**MGAL_10B028338 – C1q domain-containing protein, Mytilus galloprovincialis**

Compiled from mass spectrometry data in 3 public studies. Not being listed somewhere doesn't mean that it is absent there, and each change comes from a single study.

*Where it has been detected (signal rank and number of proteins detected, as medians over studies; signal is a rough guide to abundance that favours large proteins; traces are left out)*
* gill | rank 41 of 3600 (1 study)
* hemocytes | rank 27 of 1100 (1 study)
* oocytes | rank 1800 of 2700 (1 study)